# UDP-glucuronosyltransferase 2B4 (UGT2B4) in Homo sapiens [P06133]

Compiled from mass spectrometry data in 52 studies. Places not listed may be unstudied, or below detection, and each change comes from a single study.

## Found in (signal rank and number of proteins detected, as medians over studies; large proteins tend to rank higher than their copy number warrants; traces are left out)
  primary hepatocytes: rank 90 of 4900 (3 studies, 65 to 98)
  hepatocyte spheroids: rank 190 of 3200 (3 studies, 140 to 200)
  liver: rank 240 of 4700 (21 studies, middle half 160 to 310)
  hepatocytes: rank 220 of 3500 (7 studies, 76 to 310)
  liver spheroids: rank 270 of 3700 (2 studies, 120 to 420)
  liver microtissues: rank 200 of 1300 (1 study)
  Huh1 cells: rank 910 of 5900 (2 studies, 870 to 940)
  bile duct: rank 970 of 4600 (1 study)
  HepaRG cells: rank 800 of 2200 (3 studies, 770 to 820)
  H1944 cells: rank 980 of 2700 (1 study)
  metastatic pancreatic ductal adenocarcinoma tumor: rank 1900 of 7000 (1 study)
  liver metastasis: rank 2400 of 7000 (1 study)
  HepG2 cells: rank 4000 of 6700 (5 studies, 2500 to 5400)
  melanoma: rank 4200 of 7300 (1 study)
  Huh7 cells: rank 5500 of 8600 (2 studies, 4200 to 6900)

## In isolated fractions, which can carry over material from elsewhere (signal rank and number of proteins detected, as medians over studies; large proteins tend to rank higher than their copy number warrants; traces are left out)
  liver, microsomes: rank 44 of 3800 (1 study)
  liver, low-speed pellet: rank 120 of 3600 (1 study)
  liver, RIPA-soluble fraction: rank 120 of 2200 (1 study)
  liver, RIPA-insoluble fraction: rank 310 of 1600 (1 study)

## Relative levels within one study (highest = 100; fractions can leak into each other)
  hepatocytes 100, Kupffer cells 10, hepatic stellate cells 1

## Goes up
  human HepG2 cells; JMJD5 (KDM8) knockout vs wild type: 3.1x (n=3)
  fresh-frozen tumour tissue from patients with liver or bile duct cancers; hepatocellular carcinoma vs intrahepatic cholangiocarcinoma on normal liver: 15x (n=6)

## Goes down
  human Hep3B hepatoma cells with endogenous PNPLA3 (HiBiT-tagged); PNPLA3-I148M vs wild-type PNPLA3: 1.4x (n=8)
  human Hep3B hepatoma cells with endogenous PNPLA3 (HiBiT-tagged); PNPLA3-I148M vs wild-type PNPLA3, both treated with oleic acid for 16 h: 1.3x (n=8)
  3D spheroids of primary human hepatocytes; serum-free substitute vs fetal bovine serum at seeding, 1 week culture: 1.9x (n=4)
  3D spheroids of primary human hepatocytes; serum-free substitute vs fetal bovine serum at seeding, 2 weeks culture: 2.1x (n=4)
  3D spheroids of primary human hepatocytes; serum-free substitute vs fetal bovine serum at seeding, 3 weeks culture: 1.7x (n=4)
  human HepG2 cells; PRMT6 knockout vs none, both in JMJD5 knockout cells: 1.5x (n=3)
  liver tissue from patients with hepatocellular carcinoma; hepatocellular carcinoma tumor vs adjacent non-tumor tissue: 3.1x (n=124)
  liver tissue of hepatocellular carcinoma patients; hepatocellular carcinoma tumor vs matched adjacent non-tumor tissue: 3x (n=8)
  formalin-fixed paraffin-embedded liver tissue from patients with hepatocellular carcinoma; lymphocyte-rich hepatocellular carcinoma vs adjacent normal tissue: 2.6x (n=13)
  RIPA-soluble protein fraction of human liver tissue; severe alcohol-related hepatitis vs healthy liver: 3.9x (n=11)
  RIPA-soluble protein fraction of human liver tissue; severe alcohol-related hepatitis vs alcohol-related cirrhosis: 2x (n=12)
  RIPA-insoluble protein fraction of human liver tissue; severe alcohol-related hepatitis vs healthy liver: 2.1x (n=11)

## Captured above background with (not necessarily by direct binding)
  anti-FLAG pull-downs from human Huh7 cells expressing FLAG-tagged dengue virus envelope protein; wild-type envelope pull-down vs control pull-down: 9.9x (n=3)

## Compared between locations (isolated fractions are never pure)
  Homo sapiens; hepatic stellate cells vs hepatocytes: 5600x lower (n=3)
  Homo sapiens; liver sinusoidal endothelial cells vs hepatocytes: quantified only in Hepatocytes (n=3)